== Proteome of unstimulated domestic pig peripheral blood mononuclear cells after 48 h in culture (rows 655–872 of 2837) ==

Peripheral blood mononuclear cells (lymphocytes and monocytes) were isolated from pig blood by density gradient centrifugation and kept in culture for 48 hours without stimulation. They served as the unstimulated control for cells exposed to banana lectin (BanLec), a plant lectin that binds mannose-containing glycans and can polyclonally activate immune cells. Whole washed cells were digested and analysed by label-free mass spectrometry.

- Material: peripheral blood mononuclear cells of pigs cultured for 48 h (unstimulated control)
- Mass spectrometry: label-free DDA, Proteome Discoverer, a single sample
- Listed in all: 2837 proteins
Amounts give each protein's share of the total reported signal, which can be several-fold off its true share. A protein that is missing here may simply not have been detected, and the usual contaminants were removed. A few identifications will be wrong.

gene	protein	share (%)
CTSD	CTSD HGNC Symbol	0.019
DGKA		0.019
EIF3L	EIF3L HGNC Symbol	0.019
AARS	AARS HGNC Symbol	0.019
TARS	TARS HGNC Symbol	0.019
ERP29	ERP29 HGNC Symbol	0.019
GLRX3	GLRX3 HGNC Symbol	0.019
GM2A	GM2A HGNC Symbol	0.019
TPP2	TPP2 HumanOrth	0.019
RBM8A	RBM8A HGNC Symbol	0.019
FKBP1A	FKBP1A HumanOrth	0.019
EIF3H	EIF3H HGNC Symbol	0.019
PRDX4	PRDX4 HGNC Symbol	0.019
NSUN2	NSUN2 HGNC Symbol	0.019
LNPEP	LNPEP UniProtKB Gene Name	0.019
PSMD1	PSMD1 HumanOrth	0.019
ALDH16A1	ALDH16A1 HGNC Symbol	0.019
COPS4	COP9 signalosome complex subunit 4	0.019
DAZAP1	DAZAP1 HGNC Symbol	0.018
CMAS	CMAS HGNC Symbol	0.018
CACYBP	CACYBP HGNC Symbol	0.018
TARDBP	TARDBP HumanOrth	0.018
AK3	AK3 HGNC Symbol	0.018
THY1	THY1 m-curated	0.018
SERBP1	SERBP1 HGNC Symbol	0.018
EPB41	EPB41 HGNC Symbol	0.018
GAR1	GAR1 HumanOrth	0.018
TAP2	TAP2 m-curated	0.018
EIF3D	EIF3D HGNC Symbol	0.018
RPS28	Small ribosomal subunit protein eS28	0.018
KRT8	KRT8 HGNC Symbol	0.018
FABP5		0.018
DNM2	DNM2 HGNC Symbol	0.018
DOCK10	DOCK10 HumanOrth	0.018
RPL36	RPL36 HGNC Symbol	0.018
SHMT2	SHMT2 HumanOrth	0.018
RBM10	RBM10 HGNC Symbol	0.018
RPIA	RPIA HGNC Symbol	0.018
PAFAH1B3	PAFAH1B3 HumanOrth	0.018
DHFR	DHFR HumanOrth	0.018
PDCD4	PDCD4 HGNC Symbol	0.017
CD38	CD38 HGNC Symbol	0.017
PNP	PNP HGNC Symbol	0.017
RPS24	RPS24 HumanOrth	0.017
FKBP5		0.017
PRPS1L1	PRPS1L1 HGNC Symbol	0.017
ACADL	Long-chain specific acyl-CoA dehydrogenase, mitochondrial	0.017
NUDC	NUDC HGNC Symbol	0.017
DLAT		0.017
NUP98	NUP98 HGNC Symbol	0.017
SAE1	SAE1 HGNC Symbol	0.017
ARF4		0.017
U2AF1		0.017
PCYOX1	PCYOX1 HGNC Symbol	0.017
AKR1B1		0.017
CYFIP2	CYFIP2 HGNC Symbol	0.017
FKBP11	FKBP11 HGNC Symbol	0.017
TMPO	TMPO HumanOrth	0.017
UBA3	UBA3 HGNC Symbol	0.017
CTSA	CTSA HGNC Symbol	0.017
AP2B1	AP2B1 HumanOrth	0.017
B2M		0.017
CHCHD3	CHCHD3 HGNC Symbol	0.017
SNX2	SNX2 HGNC Symbol	0.017
PRPF40A	PRPF40A HGNC Symbol	0.017
MYO1F	MYO1F HGNC Symbol	0.017
KIF5B		0.017
UGP2	UGP2 HGNC Symbol	0.017
MAGOHB	MAGOHB HGNC Symbol	0.017
HSPH1		0.017
UGGT1	UGGT1 HumanOrth	0.017
PSMD5	PSMD5 HumanOrth	0.016
SNRPE	SNRPE HGNC Symbol	0.016
DDOST	DDOST HGNC Symbol	0.016
PLEK		0.016
HNRNPDL	HNRNPDL HGNC Symbol	0.016
PSMB9	PSMB9 m-curated	0.016
SART3	SART3 HGNC Symbol	0.016
PIP4K2A	PIP4K2A HGNC Symbol	0.016
IFI44L	IFI44L HGNC Symbol	0.016
BZW1		0.016
PPP1CA		0.016
BDH2	BDH2 HumanOrth	0.016
TMED10	TMED10 HGNC Symbol	0.016
HUWE1	HUWE1 HGNC Symbol	0.016
STXBP2	STXBP2 HGNC Symbol	0.016
VAV1	VAV1 HGNC Symbol	0.016
PSMD4		0.016
INPP5B	INPP5B HGNC Symbol	0.016
CSTB	Cystatin-B	0.016
GIMAP1	GIMAP1 HGNC Symbol	0.016
SMU1	SMU1 HGNC Symbol	0.016
RPL19	RPL19 HGNC Symbol	0.016
LIMD1	LIMD1 HumanOrth	0.016
WDR61	WDR61 HGNC Symbol	0.016
ALDH4A1	ALDH4A1 HGNC Symbol	0.016
ACADM	ACADM UniProtKB Gene Name	0.016
SEPT2	SEPT2 HGNC Symbol	0.016
LGMN	LGMN HumanOrth	0.016
EIF3M	EIF3M HGNC Symbol	0.016
KTN1	KTN1 HGNC Symbol	0.016
VPS29	VPS29 HGNC Symbol	0.016
HNRNPH3	HNRNPH3 HumanOrth	0.016
MECP2	MECP2 HGNC Symbol	0.016
SARNP	SARNP HGNC Symbol	0.015
VPS4B	VPS4B HGNC Symbol	0.015
FAHD2A	FAHD2A HumanOrth	0.015
TOP2B		0.015
RPL34	Large ribosomal subunit protein eL34	0.015
RAP1A	RAP1A HGNC Symbol	0.015
TCOF1	TCOF1 HGNC Symbol	0.015
COPG2		0.015
NNT	NNT HumanOrth	0.015
REEP5	REEP5 HGNC Symbol	0.015
ATP5F1	ATP5F1 HGNC Symbol	0.015
TGM2	TGM2 HGNC Symbol	0.015
RPL31	Large ribosomal subunit protein eL31	0.015
ME3	ME3 HGNC Symbol	0.015
AIFM1	AIFM1 HGNC Symbol	0.015
COPB1	COPB1 HumanOrth	0.015
PACSIN2	PACSIN2 HGNC Symbol	0.015
SCPEP1	SCPEP1 HGNC Symbol	0.015
NFKB2	NFKB2 m-curated	0.015
XPO5	XPO5 HumanOrth	0.015
RUVBL1	RUVBL1 HumanOrth	0.015
AIF1		0.015
ELMO1	ELMO1 HGNC Symbol	0.015
YKT6	YKT6 HGNC Symbol	0.015
QDPR	QDPR HGNC Symbol	0.015
ETF1	ETF1 HGNC Symbol	0.015
IDH1	IDH1 HGNC Symbol	0.015
PPP1R7	PPP1R7 HGNC Symbol	0.015
COX6B1	COX6B1 HumanOrth	0.015
DKC1	DKC1 HGNC Symbol	0.015
RCC1	RCC1 HGNC Symbol	0.014
RNH1	RNH1 HGNC Symbol	0.014
USP15	USP15 HumanOrth	0.014
TCEB2	TCEB2 HGNC Symbol	0.014
HEXB		0.014
G3BP1	G3BP1 HGNC Symbol	0.014
PRKCG	PRKCG HumanOrth	0.014
GLS	GLS HGNC Symbol	0.014
GMFB	GMFB HumanOrth	0.014
MAPK1	MAPK1 HGNC Symbol	0.014
ATP5D	ATP5D HGNC Symbol	0.014
MAPK14	MAPK14 HGNC Symbol	0.014
NT5C2	NT5C2 HGNC Symbol	0.014
DHRS11	DHRS11 HGNC Symbol	0.014
CWF19L1	CWF19L1 HGNC Symbol	0.014
NDUFV1	NDUFV1 HGNC Symbol	0.014
EIF2S2	EIF2S2 HumanOrth	0.014
TXNDC17	TXNDC17 HGNC Symbol	0.014
CMPK2	CMPK2 HGNC Symbol	0.014
HEXA	HEXA HGNC Symbol	0.014
RAB2B	RAB2B HGNC Symbol	0.014
ALOX15	ALOX15 HGNC Symbol	0.014
CSDE1	CSDE1 HGNC Symbol	0.014
RHOA	RHOA HGNC Symbol	0.014
DNAJA1	DNAJA1 HGNC Symbol	0.014
NCF2	NCF2 HGNC Symbol	0.014
PAFAH1B2	PAFAH1B2 HGNC Symbol	0.014
RPL14	RPL14 HumanOrth	0.014
CPPED1	CPPED1 HGNC Symbol	0.014
U2SURP	U2SURP HGNC Symbol	0.014
SEPT11	SEPT11 HGNC Symbol	0.014
NDUFA4		0.014
MT-CO2		0.014
PSMB4	PSMB4 HGNC Symbol	0.014
DYNLL2	DYNLL2 HGNC Symbol	0.014
EIF1AX	EIF1AX Clone-based (Vega)	0.014
HDAC1	HDAC1 HumanOrth	0.014
DDX42	DDX42 HGNC Symbol	0.013
ERO1A	ERO1A m-curated	0.013
FUS		0.013
PRF1	PRF1 HGNC Symbol	0.013
PSMD3	PSMD3 HumanOrth	0.013
HPRT1		0.013
DDX1	DDX1 HumanOrth	0.013
SPTB	SPTB HGNC Symbol	0.013
SPN	SPN HGNC Symbol	0.013
DCTN1	DCTN1 HGNC Symbol	0.013
DYNC1LI1	DYNC1LI1 HGNC Symbol	0.013
TIAL1	TIAL1 HumanOrth	0.013
COX6C	COX6C HGNC Symbol	0.013
POLQ	POLQ HumanOrth	0.013
FAM129A	FAM129A HGNC Symbol	0.013
SNRNP40	SNRNP40 HGNC Symbol	0.013
RPL35		0.013
ACAP1	ACAP1 HGNC Symbol	0.013
ACSS1	ACSS1 HGNC Symbol	0.013
IPO7	IPO7 HGNC Symbol	0.013
FAM98B	FAM98B HGNC Symbol	0.013
ACAT2	ACAT2 HGNC Symbol	0.013
HNMT	HNMT HGNC Symbol	0.013
EIF4E		0.013
IDH3B		0.013
LUC7L2	LUC7L2 HumanOrth	0.013
DDX6		0.013
BDH1	BDH1 HumanOrth	0.013
DNAJC8	DNAJC8 HumanOrth	0.013
IVD	IVD HGNC Symbol	0.013
SUGT1	SUGT1 HGNC Symbol	0.013
PTPRCAP	PTPRCAP HGNC Symbol	0.013
RELA		0.013
CKAP4	CKAP4 HGNC Symbol	0.013
NHP2	NHP2 HGNC Symbol	0.013
GMPS	GMPS HumanOrth	0.013
SUPT5H	SUPT5H HGNC Symbol	0.012
CYCS	Cytochrome c	0.012
PREP	Prolyl endopeptidase	0.012
RAB14	RAB14 HGNC Symbol	0.012
UQCRFS1	UQCRFS1 HGNC Symbol	0.012
HINT2	HINT2 HGNC Symbol	0.012
TANGO2	TANGO2 HGNC Symbol	0.012
PDXK	PDXK HGNC Symbol	0.012
RARS	RARS HumanOrth	0.012
STAT5B		0.012
STOM	STOM HGNC Symbol	0.012